Kcnt2 Potassium channel subfamily T member 2, Mus musculus [D3Z649]

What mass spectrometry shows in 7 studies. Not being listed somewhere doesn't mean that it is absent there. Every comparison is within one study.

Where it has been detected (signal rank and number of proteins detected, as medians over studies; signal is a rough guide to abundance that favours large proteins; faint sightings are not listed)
* dentate gyrus — no. 3100 of 4700 (1 study)
* hippocampus — no. 3600 of 5900 (2 studies, 3000 to 4300)
* cerebral cortex — no. 4600 of 7200 (3 studies, 3200 to 4800)
* brain — no. 6700 of 9900 (1 study)